Title: Proteins in an extracellular vesicle-enriched fraction from post-mortem human caudate nucleus of control subjects (rows 1–209 of 839)

Caudate nucleus tissue was dissected at autopsy from people without psychiatric or neurological diagnoses, with tissue from five subjects pooled into each replicate. A detergent-free homogenate was precipitated with cold acetone, and the hydrophobic supernatant, taken as the vesicle-enriched fraction, was analysed. The caudate is part of the striatum, which receives dense dopaminergic input and is made up mostly of GABAergic projection neurons.

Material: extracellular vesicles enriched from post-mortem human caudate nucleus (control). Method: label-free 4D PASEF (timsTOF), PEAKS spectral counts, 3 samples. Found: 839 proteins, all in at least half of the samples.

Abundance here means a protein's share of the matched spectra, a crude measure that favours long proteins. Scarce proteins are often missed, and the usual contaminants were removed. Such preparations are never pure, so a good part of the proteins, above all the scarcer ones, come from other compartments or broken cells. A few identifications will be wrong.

{"rank": 1, "gene": "DPYSL2", "protein": "Dihydropyrimidinase-related protein 2", "abundance (%)": 3, "known_location": ""}
{"rank": 2, "gene": "MAP2", "protein": "Microtubule-associated protein 2", "abundance (%)": 2.6, "known_location": "cytoplasm and cytoskeleton"}
{"rank": 3, "gene": "MBP", "protein": "Myelin basic protein", "abundance (%)": 2.6, "known_location": ""}
{"rank": 4, "gene": "TUBA1B", "protein": "Tubulin alpha-1B chain", "abundance (%)": 2, "known_location": "cytoplasm and cytoskeleton"}
{"rank": 5, "gene": "TUBA1A", "protein": "Tubulin alpha-1A chain", "abundance (%)": 2, "known_location": "cytoplasm and cytoskeleton"}
{"rank": 6, "gene": "TUBB4A", "protein": "Tubulin beta-4A chain", "abundance (%)": 1.9, "known_location": "cytoplasm and cytoskeleton"}
{"rank": 7, "gene": "TUBB4B", "protein": "Tubulin beta-4B chain", "abundance (%)": 1.9, "known_location": "cytoplasm and cytoskeleton"}
{"rank": 8, "gene": "TUBB2A", "protein": "Tubulin beta-2A chain", "abundance (%)": 1.8, "known_location": "cytoplasm and cytoskeleton"}
{"rank": 9, "gene": "TUBA1C", "protein": "Tubulin alpha-1C chain", "abundance (%)": 1.7, "known_location": "cytoplasm and cytoskeleton"}
{"rank": 10, "gene": "TUBB", "protein": "Tubulin beta chain", "abundance (%)": 1.7, "known_location": "cytoplasm and cytoskeleton"}
{"rank": 11, "gene": "MAP1B", "protein": "Microtubule-associated protein 1B", "abundance (%)": 1.5, "known_location": "cytoplasm and cytoskeleton"}
{"rank": 12, "gene": "SYN1", "protein": "Synapsin-1", "abundance (%)": 1.5, "known_location": "synapse and Golgi"}
{"rank": 13, "gene": "MAPT", "protein": "Microtubule-associated protein", "abundance (%)": 1.4, "known_location": ""}
{"rank": 14, "gene": "ACTB", "protein": "Actin, cytoplasmic 1", "abundance (%)": 1.3, "known_location": "cytoplasm and cytoskeleton"}
{"rank": 15, "gene": "MAP1A", "protein": "Microtubule-associated protein 1A", "abundance (%)": 1.3, "known_location": ""}
{"rank": 16, "gene": "TUBA4A", "protein": "Tubulin alpha-4A chain", "abundance (%)": 1.3, "known_location": "cytoplasm and cytoskeleton"}
{"rank": 17, "gene": "SYNPO", "protein": "Synaptopodin", "abundance (%)": 1.2, "known_location": "cytoplasm and cytoskeleton"}
{"rank": 18, "gene": "L7N2F9", "protein": "V-SNARE coiled-coil homology domain-containing protein", "abundance (%)": 1.2, "known_location": ""}
{"rank": 19, "gene": "VAMP2", "protein": "Vesicle-associated membrane protein 2", "abundance (%)": 1.2, "known_location": ""}
{"rank": 20, "gene": "CKB", "protein": "Creatine kinase B-type", "abundance (%)": 1.2, "known_location": "cytoplasm and cytosol"}
{"rank": 21, "gene": "TUBB2B", "protein": "Tubulin beta-2B chain", "abundance (%)": 1.2, "known_location": "cytoplasm and cytoskeleton"}
{"rank": 22, "gene": "ACTG1", "protein": "Actin, cytoplasmic 2", "abundance (%)": 1.1, "known_location": "cytoplasm and cytoskeleton"}
{"rank": 23, "gene": "TUBB3", "protein": "Tubulin beta-3 chain", "abundance (%)": 1, "known_location": "cytoplasm and cytoskeleton"}
{"rank": 24, "gene": "TUBB6", "protein": "Tubulin beta-6 chain", "abundance (%)": 0.98, "known_location": "cytoplasm and cytoskeleton"}
{"rank": 25, "gene": "RTN4", "protein": "Reticulon-4", "abundance (%)": 0.93, "known_location": "endoplasmic reticulum and cell membrane"}
{"rank": 26, "gene": "SYN2", "protein": "Synapsin-2", "abundance (%)": 0.77, "known_location": "synapse"}
{"rank": 27, "gene": "NCAM1", "protein": "Neural cell adhesion molecule 1", "abundance (%)": 0.68, "known_location": ""}
{"rank": 28, "gene": "TUBA8", "protein": "Tubulin alpha chain", "abundance (%)": 0.67, "known_location": ""}
{"rank": 29, "gene": "SNAP91", "protein": "Clathrin coat assembly protein AP180", "abundance (%)": 0.66, "known_location": ""}
{"rank": 30, "gene": "GAPDH", "protein": "Glyceraldehyde-3-phosphate dehydrogenase", "abundance (%)": 0.62, "known_location": "cytoplasm and cytosol"}
{"rank": 31, "gene": "GFAP", "protein": "Glial fibrillary acidic protein", "abundance (%)": 0.57, "known_location": "cytoplasm"}
{"rank": 32, "gene": "SPTAN1", "protein": "Spectrin alpha chain, non-erythrocytic 1", "abundance (%)": 0.56, "known_location": "cytoplasm and cytoskeleton"}
{"rank": 33, "gene": "MAP6", "protein": "Microtubule-associated protein 6", "abundance (%)": 0.55, "known_location": "cytoplasm and cytoskeleton"}
{"rank": 34, "gene": "MAP4", "protein": "Microtubule-associated protein", "abundance (%)": 0.52, "known_location": ""}
{"rank": 35, "gene": "SLC1A2", "protein": "Amino acid transporter", "abundance (%)": 0.47, "known_location": ""}
{"rank": 36, "gene": "NRGN", "protein": "Neurogranin", "abundance (%)": 0.44, "known_location": ""}
{"rank": 37, "gene": "AHCYL1", "protein": "S-adenosylhomocysteine hydrolase-like protein 1", "abundance (%)": 0.44, "known_location": "endoplasmic reticulum and cytoplasm"}
{"rank": 38, "gene": "ANK2", "protein": "Ankyrin-2", "abundance (%)": 0.42, "known_location": ""}
{"rank": 39, "gene": "PENK", "protein": "Proenkephalin-A", "abundance (%)": 0.42, "known_location": "cytoplasmic vesicle and secretory vesicle"}
{"rank": 40, "gene": "PPP3CA", "protein": "Protein phosphatase 3 catalytic subunit alpha", "abundance (%)": 0.4, "known_location": "cytoplasm and cell membrane"}
{"rank": 41, "gene": "TPPP", "protein": "Tubulin polymerization-promoting protein", "abundance (%)": 0.4, "known_location": "Golgi and cytoplasm"}
{"rank": 42, "gene": "EPB41L3", "protein": "Band 4.1-like protein 3", "abundance (%)": 0.39, "known_location": "cytoplasm and cytoskeleton"}
{"rank": 43, "gene": "SNCG", "protein": "Gamma-synuclein", "abundance (%)": 0.38, "known_location": "cytoplasm and perinuclear region"}
{"rank": 44, "gene": "NEFL", "protein": "Neurofilament light polypeptide", "abundance (%)": 0.38, "known_location": "cell projection and axon"}
{"rank": 45, "gene": "ENO1", "protein": "Alpha-enolase", "abundance (%)": 0.37, "known_location": "cytoplasm and cell membrane"}
{"rank": 46, "gene": "SCG2", "protein": "Secretogranin-2", "abundance (%)": 0.37, "known_location": "secreted"}
{"rank": 47, "gene": "DBN1", "protein": "Drebrin", "abundance (%)": 0.37, "known_location": ""}
{"rank": 48, "gene": "ATP5F1B", "protein": "ATP synthase F(1) complex subunit beta, mitochondrial", "abundance (%)": 0.36, "known_location": "mitochondrion"}
{"rank": 49, "gene": "CALM2", "protein": "Calmodulin-2", "abundance (%)": 0.35, "known_location": "cytoplasm and cytoskeleton"}
{"rank": 50, "gene": "CALM1", "protein": "Calmodulin-1", "abundance (%)": 0.35, "known_location": "cytoplasm and cytoskeleton"}
{"rank": 51, "gene": "CALM3", "protein": "Calmodulin-3", "abundance (%)": 0.35, "known_location": "cytoplasm and cytoskeleton"}
{"rank": 52, "gene": "PPP1R1B", "protein": "Protein phosphatase 1 regulatory subunit 1B", "abundance (%)": 0.35, "known_location": ""}
{"rank": 53, "gene": "HSPA8", "protein": "Heat shock cognate 71 kDa protein", "abundance (%)": 0.35, "known_location": "cytoplasm and melanosome"}
{"rank": 54, "gene": "PCSK1N", "protein": "ProSAAS", "abundance (%)": 0.34, "known_location": "secreted and Golgi"}
{"rank": 55, "gene": "ENO2", "protein": "Gamma-enolase", "abundance (%)": 0.34, "known_location": "cytoplasm and cell membrane"}
{"rank": 56, "gene": "SCAMP1", "protein": "Secretory carrier-associated membrane protein 1", "abundance (%)": 0.33, "known_location": "Golgi and recycling endosome membrane"}
{"rank": 57, "gene": "DPYSL3", "protein": "Dihydropyrimidinase-related protein 3", "abundance (%)": 0.33, "known_location": "cytoplasm and cell projection"}
{"rank": 58, "gene": "RTN1", "protein": "Reticulon-1", "abundance (%)": 0.31, "known_location": "endoplasmic reticulum and Golgi"}
{"rank": 59, "gene": "SNCA", "protein": "Alpha-synuclein", "abundance (%)": 0.31, "known_location": ""}
{"rank": 60, "gene": "SYNGR3", "protein": "Synaptogyrin-3", "abundance (%)": 0.3, "known_location": "cytoplasmic vesicle and secretory vesicle"}
{"rank": 61, "gene": "EPN1", "protein": "Epsin-1", "abundance (%)": 0.29, "known_location": "cytoplasm and cell membrane"}
{"rank": 62, "gene": "DMTN", "protein": "Dematin", "abundance (%)": 0.27, "known_location": "cytoplasm and cytosol"}
{"rank": 63, "gene": "BSN", "protein": "Protein bassoon", "abundance (%)": 0.27, "known_location": "cytoplasm and presynaptic active zone"}
{"rank": 64, "gene": "AQP4", "protein": "Aquaporin-4", "abundance (%)": 0.27, "known_location": ""}
{"rank": 65, "gene": "INA", "protein": "Alpha-internexin", "abundance (%)": 0.26, "known_location": ""}
{"rank": 66, "gene": "EPB41L1", "protein": "Band 4.1-like protein 1", "abundance (%)": 0.26, "known_location": "cytoplasm and cytoskeleton"}
{"rank": 67, "gene": "ALDOA", "protein": "Fructose-bisphosphate aldolase A", "abundance (%)": 0.26, "known_location": "cytoplasm and myofibril"}
{"rank": 68, "gene": "CRMP1", "protein": "Dihydropyrimidinase-related protein 1", "abundance (%)": 0.25, "known_location": ""}
{"rank": 69, "gene": "VGF", "protein": "Neurosecretory protein VGF", "abundance (%)": 0.25, "known_location": "secreted and cytoplasmic vesicle"}
{"rank": 70, "gene": "SPTBN1", "protein": "Spectrin beta chain, non-erythrocytic 1", "abundance (%)": 0.25, "known_location": "cytoplasm and cytoskeleton"}
{"rank": 71, "gene": "NEFM", "protein": "Neurofilament medium polypeptide", "abundance (%)": 0.25, "known_location": ""}
{"rank": 72, "gene": "ALB", "protein": "Albumin", "abundance (%)": 0.25, "known_location": "secreted"}
{"rank": 73, "gene": "SNAP25", "protein": "Synaptosomal-associated protein 25", "abundance (%)": 0.25, "known_location": "cytoplasm and perinuclear region"}
{"rank": 74, "gene": "SHANK3", "protein": "SH3 and multiple ankyrin repeat domains protein 3", "abundance (%)": 0.24, "known_location": ""}
{"rank": 75, "gene": "ARPP19", "protein": "cAMP-regulated phosphoprotein 19", "abundance (%)": 0.24, "known_location": ""}
{"rank": 76, "gene": "AKAP12", "protein": "A-kinase anchor protein 12", "abundance (%)": 0.23, "known_location": "cytoplasm and cell cortex"}
{"rank": 77, "gene": "PALM", "protein": "Paralemmin-1", "abundance (%)": 0.23, "known_location": "cell membrane and cell projection"}
{"rank": 78, "gene": "SYNJ1", "protein": "Synaptojanin-1", "abundance (%)": 0.23, "known_location": ""}
{"rank": 79, "gene": "TMSB4X", "protein": "Thymosin beta-4", "abundance (%)": 0.22, "known_location": "cytoplasm and cytoskeleton"}
{"rank": 80, "gene": "TPI1", "protein": "Triosephosphate isomerase", "abundance (%)": 0.22, "known_location": "cytoplasm"}
{"rank": 81, "gene": "ADD2", "protein": "Beta-adducin", "abundance (%)": 0.22, "known_location": "cytoplasm and cytoskeleton"}
{"rank": 82, "gene": "BASP1", "protein": "Brain acid soluble protein 1", "abundance (%)": 0.22, "known_location": "cell membrane and cell projection"}
{"rank": 83, "gene": "ALDOC", "protein": "Fructose-bisphosphate aldolase C", "abundance (%)": 0.22, "known_location": ""}
{"rank": 84, "gene": "TMSB10", "protein": "Thymosin beta-10", "abundance (%)": 0.21, "known_location": "cytoplasm and cytoskeleton"}
{"rank": 85, "gene": "PPIA", "protein": "Peptidyl-prolyl cis-trans isomerase A", "abundance (%)": 0.21, "known_location": "cytoplasm and secreted"}
{"rank": 86, "gene": "ATP5F1A", "protein": "ATP synthase F(1) complex subunit alpha, mitochondrial", "abundance (%)": 0.21, "known_location": "mitochondrion and cell membrane"}
{"rank": 87, "gene": "CRYM", "protein": "Ketimine reductase mu-crystallin", "abundance (%)": 0.21, "known_location": "cytoplasm"}
{"rank": 88, "gene": "SNCB", "protein": "Beta-synuclein", "abundance (%)": 0.2, "known_location": "cytoplasm"}
{"rank": 89, "gene": "MDH2", "protein": "Malate dehydrogenase, mitochondrial", "abundance (%)": 0.2, "known_location": "mitochondrion"}
{"rank": 90, "gene": "RTN3", "protein": "Reticulon-3", "abundance (%)": 0.2, "known_location": "endoplasmic reticulum and Golgi"}
{"rank": 91, "gene": "VIM", "protein": "Vimentin", "abundance (%)": 0.2, "known_location": "cytoplasm and cytoskeleton"}
{"rank": 92, "gene": "PKM", "protein": "Pyruvate kinase PKM", "abundance (%)": 0.19, "known_location": "cytoplasm and nucleus"}
{"rank": 93, "gene": "COX8A", "protein": "Cytochrome c oxidase subunit 8A, mitochondrial", "abundance (%)": 0.19, "known_location": "mitochondrion"}
{"rank": 94, "gene": "UCHL1", "protein": "Ubiquitin carboxyl-terminal hydrolase isozyme L1", "abundance (%)": 0.19, "known_location": "cytoplasm and endoplasmic reticulum"}
{"rank": 95, "gene": "TSC22D1", "protein": "TSC22 domain family protein 1", "abundance (%)": 0.18, "known_location": "cytoplasm and nucleus"}
{"rank": 96, "gene": "CFL1", "protein": "Cofilin-1", "abundance (%)": 0.18, "known_location": "nucleus and cytoplasm"}
{"rank": 97, "gene": "UBQLN2", "protein": "Ubiquilin-2", "abundance (%)": 0.17, "known_location": "cytoplasm and nucleus"}
{"rank": 98, "gene": "SIRPA", "protein": "Tyrosine-protein phosphatase non-receptor type substrate 1", "abundance (%)": 0.17, "known_location": "membrane"}
{"rank": 99, "gene": "YWHAZ", "protein": "14-3-3 protein zeta/delta", "abundance (%)": 0.17, "known_location": "cytoplasm and melanosome"}
{"rank": 100, "gene": "COX7C", "protein": "Cytochrome c oxidase subunit 7C, mitochondrial", "abundance (%)": 0.17, "known_location": "mitochondrion"}
{"rank": 101, "gene": "ADD1", "protein": "Alpha-adducin", "abundance (%)": 0.17, "known_location": "cytoplasm and cytoskeleton"}
{"rank": 102, "gene": "PEBP1", "protein": "Phosphatidylethanolamine-binding protein 1", "abundance (%)": 0.17, "known_location": "cytoplasm"}
{"rank": 103, "gene": "SLC1A4", "protein": "Neutral amino acid transporter A", "abundance (%)": 0.16, "known_location": "membrane and melanosome"}
{"rank": 104, "gene": "ATP2B2", "protein": "Plasma membrane calcium-transporting ATPase 2", "abundance (%)": 0.16, "known_location": "cell membrane and synapse"}
{"rank": 105, "gene": "WBP2", "protein": "WW domain-binding protein 2", "abundance (%)": 0.16, "known_location": ""}
{"rank": 106, "gene": "DNAJC6", "protein": "Auxilin", "abundance (%)": 0.16, "known_location": "cytoplasmic vesicle and clathrin-coated vesicle"}
{"rank": 107, "gene": "HSPD1", "protein": "60 kDa heat shock protein, mitochondrial", "abundance (%)": 0.16, "known_location": "mitochondrion"}
{"rank": 108, "gene": "VAMP3", "protein": "Vesicle-associated membrane protein 3", "abundance (%)": 0.16, "known_location": "early endosome membrane and recycling endosome membrane"}
{"rank": 109, "gene": "WASF1", "protein": "Actin-binding protein WASF1", "abundance (%)": 0.16, "known_location": "cytoplasm and cytoskeleton"}
{"rank": 110, "gene": "DAB2IP", "protein": "Disabled homolog 2-interacting protein", "abundance (%)": 0.16, "known_location": "cytoplasm and cell membrane"}
{"rank": 111, "gene": "GAP43", "protein": "Neuromodulin", "abundance (%)": 0.15, "known_location": "cell membrane and cell projection"}
{"rank": 112, "gene": "DPYSL5", "protein": "Dihydropyrimidinase-related protein 5", "abundance (%)": 0.15, "known_location": "cytoplasm"}
{"rank": 113, "gene": "ATP6V1B2", "protein": "V-type proton ATPase subunit B, brain isoform", "abundance (%)": 0.15, "known_location": "apical cell membrane and melanosome"}
{"rank": 114, "gene": "ENSA", "protein": "Alpha-endosulfine", "abundance (%)": 0.15, "known_location": ""}
{"rank": 115, "gene": "ATP1A1", "protein": "Sodium/potassium-transporting ATPase subunit alpha-1", "abundance (%)": 0.15, "known_location": "cell membrane and basolateral cell membrane"}
{"rank": 116, "gene": "EEF1A1", "protein": "Elongation factor 1-alpha 1", "abundance (%)": 0.15, "known_location": "cytoplasm and nucleus"}
{"rank": 117, "gene": "CCK", "protein": "Cholecystokinin", "abundance (%)": 0.14, "known_location": "secreted"}
{"rank": 118, "gene": "H1-4", "protein": "Histone H1.4", "abundance (%)": 0.14, "known_location": "nucleus and chromosome"}
{"rank": 119, "gene": "H1-2", "protein": "Histone H1.2", "abundance (%)": 0.14, "known_location": "nucleus and chromosome"}
{"rank": 120, "gene": "A0A2R8YEY8", "protein": "Sodium/potassium-transporting ATPase subunit alpha", "abundance (%)": 0.13, "known_location": ""}
{"rank": 121, "gene": "ATP1A3", "protein": "Sodium/potassium-transporting ATPase subunit alpha", "abundance (%)": 0.13, "known_location": ""}
{"rank": 122, "gene": "MDH1", "protein": "Malate dehydrogenase, cytoplasmic", "abundance (%)": 0.13, "known_location": "cytoplasm and cytosol"}
{"rank": 123, "gene": "STXBP1", "protein": "Syntaxin-binding protein 1", "abundance (%)": 0.13, "known_location": ""}
{"rank": 124, "gene": "EPB41L2", "protein": "Band 4.1-like protein 2", "abundance (%)": 0.13, "known_location": ""}
{"rank": 125, "gene": "AKAP13", "protein": "A-kinase anchor protein 13", "abundance (%)": 0.13, "known_location": "cytoplasm and cytosol"}
{"rank": 126, "gene": "SDCBP", "protein": "Syndecan binding protein (Syntenin) isoform CRA_a", "abundance (%)": 0.13, "known_location": ""}
{"rank": 127, "gene": "NPY", "protein": "Pro-neuropeptide Y", "abundance (%)": 0.13, "known_location": "secreted and cytoplasmic vesicle"}
{"rank": 128, "gene": "ATP8A1", "protein": "Phospholipid-transporting ATPase IA", "abundance (%)": 0.13, "known_location": "cytoplasmic vesicle and secretory vesicle"}
{"rank": 129, "gene": "BAIAP2", "protein": "BAR/IMD domain-containing adapter protein 2", "abundance (%)": 0.12, "known_location": "cytoplasm and membrane"}
{"rank": 130, "gene": "CYCS", "protein": "Cytochrome c", "abundance (%)": 0.12, "known_location": ""}
{"rank": 131, "gene": "YWHAE", "protein": "14-3-3 protein epsilon", "abundance (%)": 0.12, "known_location": "nucleus and cytoplasm"}
{"rank": 132, "gene": "HSPB1", "protein": "Heat shock protein beta-1", "abundance (%)": 0.12, "known_location": ""}
{"rank": 133, "gene": "AAK1", "protein": "AP2-associated protein kinase 1", "abundance (%)": 0.12, "known_location": "cell membrane and membrane"}
{"rank": 134, "gene": "GPRIN3", "protein": "G protein-regulated inducer of neurite outgrowth 3", "abundance (%)": 0.12, "known_location": ""}
{"rank": 135, "gene": "UBQLN1", "protein": "Ubiquilin-1", "abundance (%)": 0.12, "known_location": "cytoplasm and nucleus"}
{"rank": 136, "gene": "AMPH", "protein": "Amphiphysin", "abundance (%)": 0.12, "known_location": "cytoplasmic vesicle and secretory vesicle"}
{"rank": 137, "gene": "STMN1", "protein": "Stathmin", "abundance (%)": 0.12, "known_location": "cytoplasm and cytoskeleton"}
{"rank": 138, "gene": "PLEC", "protein": "Plectin", "abundance (%)": 0.12, "known_location": "cytoplasm and cytoskeleton"}
{"rank": 139, "gene": "CD99L2", "protein": "CD99 antigen-like protein 2", "abundance (%)": 0.11, "known_location": "cell membrane and cell junction"}
{"rank": 140, "gene": "PLP1", "protein": "Myelin proteolipid protein", "abundance (%)": 0.11, "known_location": "cell membrane and myelin membrane"}
{"rank": 141, "gene": "A0A0G2JLL6", "protein": "Proline-rich transmembrane protein 2", "abundance (%)": 0.11, "known_location": ""}
{"rank": 142, "gene": "PRRT2", "protein": "Proline-rich transmembrane protein 2", "abundance (%)": 0.11, "known_location": ""}
{"rank": 143, "gene": "TFG", "protein": "Protein TFG", "abundance (%)": 0.11, "known_location": "endoplasmic reticulum"}
{"rank": 144, "gene": "SLC6A17", "protein": "Sodium-dependent neutral amino acid transporter SLC6A17", "abundance (%)": 0.11, "known_location": "cytoplasmic vesicle and secretory vesicle"}
{"rank": 145, "gene": "BIN1", "protein": "Myc box-dependent-interacting protein 1", "abundance (%)": 0.11, "known_location": "nucleus and cytoplasm"}
{"rank": 146, "gene": "YWHAB", "protein": "14-3-3 protein beta/alpha", "abundance (%)": 0.11, "known_location": "cytoplasm and melanosome"}
{"rank": 147, "gene": "PPP1R1A", "protein": "Protein phosphatase 1 regulatory subunit 1A", "abundance (%)": 0.11, "known_location": ""}
{"rank": 148, "gene": "VAMP1", "protein": "Vesicle-associated membrane protein 1", "abundance (%)": 0.1, "known_location": ""}
{"rank": 149, "gene": "CAPNS1", "protein": "Calpain small subunit 1", "abundance (%)": 0.1, "known_location": ""}
{"rank": 150, "gene": "COX6A1", "protein": "Cytochrome c oxidase subunit 6A1, mitochondrial", "abundance (%)": 0.1, "known_location": "mitochondrion"}
{"rank": 151, "gene": "HEPACAM", "protein": "Hepatic and glial cell adhesion molecule", "abundance (%)": 0.1, "known_location": "cytoplasm and cell membrane"}
{"rank": 152, "gene": "EEF1A2", "protein": "Elongation factor 1-alpha 2", "abundance (%)": 0.1, "known_location": "endoplasmic reticulum"}
{"rank": 153, "gene": "LMO7", "protein": "LIM domain only protein 7", "abundance (%)": 0.1, "known_location": ""}
{"rank": 154, "gene": "PDE1B", "protein": "Phosphodiesterase", "abundance (%)": 0.1, "known_location": ""}
{"rank": 155, "gene": "TPPP3", "protein": "Tubulin polymerization-promoting protein family member 3", "abundance (%)": 0.1, "known_location": "cytoplasm and cytoskeleton"}
{"rank": 156, "gene": "DNM1", "protein": "Dynamin-1", "abundance (%)": 0.1, "known_location": ""}
{"rank": 157, "gene": "DNAJC5", "protein": "DnaJ homolog subfamily C member 5", "abundance (%)": 0.1, "known_location": "cytoplasm and cytosol"}
{"rank": 158, "gene": "ACTBL2", "protein": "Beta-actin-like protein 2", "abundance (%)": 0.1, "known_location": "cytoplasm and cytoskeleton"}
{"rank": 159, "gene": "CLTC", "protein": "Clathrin heavy chain 1", "abundance (%)": 0.1, "known_location": "cytoplasmic vesicle membrane and membrane"}
{"rank": 160, "gene": "UBA1", "protein": "Ubiquitin-like modifier-activating enzyme 1", "abundance (%)": 0.097, "known_location": "cytoplasm and mitochondrion"}
{"rank": 161, "gene": "ATP5PF", "protein": "ATP synthase peripheral stalk subunit F6, mitochondrial", "abundance (%)": 0.097, "known_location": "mitochondrion"}
{"rank": 162, "gene": "UBAP2L", "protein": "Ubiquitin-associated protein 2-like", "abundance (%)": 0.097, "known_location": ""}
{"rank": 163, "gene": "SGIP1", "protein": "SH3-containing GRB2-like protein 3-interacting protein 1", "abundance (%)": 0.097, "known_location": "membrane and clathrin-coated pit"}
{"rank": 164, "gene": "CTNND2", "protein": "Catenin delta-2", "abundance (%)": 0.097, "known_location": "nucleus and cell junction"}
{"rank": 165, "gene": "LDHB", "protein": "L-lactate dehydrogenase B chain", "abundance (%)": 0.096, "known_location": "cytoplasm and mitochondrion"}
{"rank": 166, "gene": "PCP4", "protein": "Calmodulin regulator protein PCP4", "abundance (%)": 0.095, "known_location": ""}
{"rank": 167, "gene": "MARCKS", "protein": "Myristoylated alanine-rich C-kinase substrate", "abundance (%)": 0.095, "known_location": "cell membrane and cytoplasm"}
{"rank": 168, "gene": "GPI", "protein": "Glucose-6-phosphate isomerase", "abundance (%)": 0.095, "known_location": "cytoplasm and secreted"}
{"rank": 169, "gene": "CHGB", "protein": "Secretogranin-1", "abundance (%)": 0.094, "known_location": "secreted"}
{"rank": 170, "gene": "CHCHD2", "protein": "Coiled-coil-helix-coiled-coil-helix domain-containing protein 2", "abundance (%)": 0.094, "known_location": "nucleus and mitochondrion"}
{"rank": 171, "gene": "GOT1", "protein": "Aspartate aminotransferase, cytoplasmic", "abundance (%)": 0.093, "known_location": "cytoplasm"}
{"rank": 172, "gene": "DPYSL4", "protein": "Dihydropyrimidinase-related protein 4", "abundance (%)": 0.093, "known_location": "cytoplasm"}
{"rank": 173, "gene": "INF2", "protein": "Inverted formin-2", "abundance (%)": 0.093, "known_location": "cytoplasm and perinuclear region"}
{"rank": 174, "gene": "CRTC1", "protein": "CREB-regulated transcription coactivator 1", "abundance (%)": 0.091, "known_location": "cytoplasm and nucleus"}
{"rank": 175, "gene": "ATP2B1", "protein": "Plasma membrane calcium-transporting ATPase 1", "abundance (%)": 0.09, "known_location": "cell membrane and basolateral cell membrane"}
{"rank": 176, "gene": "SHISA4", "protein": "Protein shisa-4", "abundance (%)": 0.09, "known_location": "membrane"}
{"rank": 177, "gene": "DDAH1", "protein": "N(G),N(G)-dimethylarginine dimethylaminohydrolase 1", "abundance (%)": 0.089, "known_location": ""}
{"rank": 178, "gene": "TPD52", "protein": "Tumor protein D52", "abundance (%)": 0.088, "known_location": ""}
{"rank": 179, "gene": "HSPA5", "protein": "Endoplasmic reticulum chaperone BiP", "abundance (%)": 0.085, "known_location": "endoplasmic reticulum and melanosome"}
{"rank": 180, "gene": "ATP5PD", "protein": "ATP synthase peripheral stalk subunit d, mitochondrial", "abundance (%)": 0.084, "known_location": "mitochondrion"}
{"rank": 181, "gene": "GOT2", "protein": "Aspartate aminotransferase, mitochondrial", "abundance (%)": 0.083, "known_location": "mitochondrion and cell membrane"}
{"rank": 182, "gene": "BCAS1", "protein": "Breast carcinoma-amplified sequence 1", "abundance (%)": 0.082, "known_location": ""}
{"rank": 183, "gene": "YWHAG", "protein": "14-3-3 protein gamma", "abundance (%)": 0.082, "known_location": "cytoplasm and cytosol"}
{"rank": 184, "gene": "PGK1", "protein": "Phosphoglycerate kinase 1", "abundance (%)": 0.082, "known_location": "cytoplasm and cytosol"}
{"rank": 185, "gene": "SORBS2", "protein": "Sorbin and SH3 domain-containing protein 2", "abundance (%)": 0.08, "known_location": "cytoplasm and perinuclear region"}
{"rank": 186, "gene": "DCTN2", "protein": "Dynactin subunit 2", "abundance (%)": 0.079, "known_location": "cytoplasm and cytoskeleton"}
{"rank": 187, "gene": "BCAN", "protein": "Brevican core protein", "abundance (%)": 0.079, "known_location": "secreted and extracellular space"}
{"rank": 188, "gene": "GNG7", "protein": "Guanine nucleotide-binding protein G(I)/G(S)/G(O) subunit gamma-7", "abundance (%)": 0.079, "known_location": "cell membrane"}
{"rank": 189, "gene": "PACSIN1", "protein": "Protein kinase C and casein kinase substrate in neurons protein 1", "abundance (%)": 0.077, "known_location": ""}
{"rank": 190, "gene": "ATP6V1G2", "protein": "V-type proton ATPase subunit G 2", "abundance (%)": 0.077, "known_location": "melanosome and cytoplasmic vesicle"}
{"rank": 191, "gene": "CTNNB1", "protein": "Catenin beta-1", "abundance (%)": 0.077, "known_location": ""}
{"rank": 192, "gene": "CNN3", "protein": "Calponin-3", "abundance (%)": 0.076, "known_location": ""}
{"rank": 193, "gene": "BCL2L13", "protein": "Bcl-2-like protein 13", "abundance (%)": 0.076, "known_location": ""}
{"rank": 194, "gene": "GNAO1", "protein": "Guanine nucleotide-binding protein G(o) subunit alpha", "abundance (%)": 0.076, "known_location": "cell membrane and membrane"}
{"rank": 195, "gene": "NSF", "protein": "Vesicle-fusing ATPase", "abundance (%)": 0.076, "known_location": ""}
{"rank": 196, "gene": "CDC42SE2", "protein": "CDC42 small effector protein 2", "abundance (%)": 0.075, "known_location": ""}
{"rank": 197, "gene": "CAMKV", "protein": "CaM kinase-like vesicle-associated protein", "abundance (%)": 0.075, "known_location": "cell membrane and cytoplasmic vesicle membrane"}
{"rank": 198, "gene": "MT-ATP8", "protein": "ATP synthase F(0) complex subunit 8", "abundance (%)": 0.074, "known_location": "mitochondrion"}
{"rank": 199, "gene": "DLGAP3", "protein": "Disks large-associated protein 3", "abundance (%)": 0.074, "known_location": "cell membrane and postsynaptic density"}
{"rank": 200, "gene": "HNRNPA2B1", "protein": "Heterogeneous nuclear ribonucleoproteins A2/B1", "abundance (%)": 0.074, "known_location": "nucleus and nucleoplasm"}
{"rank": 201, "gene": "APOA2", "protein": "Apolipoprotein A-II", "abundance (%)": 0.074, "known_location": ""}
{"rank": 202, "gene": "NAP1L4", "protein": "Nucleosome assembly protein 1-like 4", "abundance (%)": 0.073, "known_location": ""}
{"rank": 203, "gene": "BSCL2", "protein": "HCG2020143 isoform CRA_b", "abundance (%)": 0.073, "known_location": ""}
{"rank": 204, "gene": "CRIP2", "protein": "Cysteine-rich protein 2", "abundance (%)": 0.073, "known_location": ""}
{"rank": 205, "gene": "PICALM", "protein": "Phosphatidylinositol-binding clathrin assembly protein", "abundance (%)": 0.073, "known_location": ""}
{"rank": 206, "gene": "KRT8", "protein": "Keratin, type II cytoskeletal 8", "abundance (%)": 0.073, "known_location": "cytoplasm and nucleus"}
{"rank": 207, "gene": "PGAM1", "protein": "Phosphoglycerate mutase 1", "abundance (%)": 0.072, "known_location": ""}
{"rank": 208, "gene": "HSPE1", "protein": "10 kDa heat shock protein, mitochondrial", "abundance (%)": 0.072, "known_location": "mitochondrion"}
{"rank": 209, "gene": "ADD3", "protein": "Gamma-adducin", "abundance (%)": 0.072, "known_location": "cytoplasm and cytoskeleton"}

Alongside the cytoskeletal and myelin proteins that dominate the list, proenkephalin, a neuropeptide precursor of striatal projection neurons, ranks high. The dopamine transporter, which sits on incoming nigrostriatal terminals, is also detected.